**Sus scrofa SAE1 (SUMO1 activating enzyme subunit 1)**

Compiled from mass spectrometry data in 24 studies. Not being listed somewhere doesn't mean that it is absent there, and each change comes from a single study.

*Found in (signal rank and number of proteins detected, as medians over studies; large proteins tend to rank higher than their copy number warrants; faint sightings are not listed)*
* endometrium [no. 840 of 5100 (1 study)]
* pancreatic ductal organoids [no. 1100 of 8300 (1 study)]
* peripheral blood mononuclear cells [no. 700 of 2800 (1 study)]
* anterior pituitary cells [no. 1200 of 6400 (1 study)]
* granulosa cells [no. 1000 of 4300 (1 study)]
* pituitary gland [no. 1400 of 6400 (1 study)]
* IPEC-J2 cells [no. 830 of 2000 (1 study)]
* airway leukocytes [no. 940 of 2400 (1 study)]
* breast [no. 900 of 2200 (1 study)]
* IPEC-J2 cells (Sus scrofa with Salmonella enterica) [no. 900 of 2100 (1 study)]
* lung [no. 1300 of 4200 (2 studies, 1000 to 1600)]
* liver [no. 1600 of 5600 (1 study)]
* lung lower lobe [no. 1200 of 3200 (1 study)]
* pancreas [no. 1800 of 6500 (2 studies, 1300 to 2300)]
* lung upper lobe [no. 1200 of 2900 (1 study)]
* lung [no. 1600 of 4600 (1 study)]
* left atrium [no. 1700 of 5200 (1 study)]
* kidney [no. 1400 of 3300 (1 study)]
* small intestine submucosa [no. 920 of 1300 (1 study)]
* right atrium [no. 1900 of 5200 (1 study)]
* oocytes [no. 1100 of 1700 (1 study)]
* left ventricle [no. 2000 of 5000 (1 study)]
* right ventricle [no. 2000 of 5000 (1 study)]
* duodenum [no. 1700 of 3500 (1 study)]
* cerebral cortex [no. 2100 of 4600 (1 study)]
* longissimus dorsi muscle [no. 2200 of 5100 (1 study)]
* cecum [no. 1900 of 3500 (1 study)]
* caudate nucleus [no. 2300 of 5100 (1 study)]
* ileum [no. 1900 of 3300 (1 study)]
* heart left ventricle [no. 2100 of 3500 (1 study)]
* stomach pylorus [no. 2000 of 3000 (1 study)]
* skeletal muscle [no. 2000 of 3000 (1 study)]
* distal colon [no. 2200 of 3200 (1 study)]

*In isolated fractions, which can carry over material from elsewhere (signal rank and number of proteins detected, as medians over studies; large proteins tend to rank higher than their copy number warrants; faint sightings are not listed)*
* breast, decellularized extracellular matrix [no. 250 of 1300 (1 study)]

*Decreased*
* longissimus dorsi muscle of large-body Lijiang pigs | 6 months vs 0 months old, large-body Lijiang pigs | 3.2x (n=3)
* longissimus dorsi muscle of small-body Lijiang pigs | 6 months vs 0 months old, small-body Lijiang pigs | 2.3x (n=3)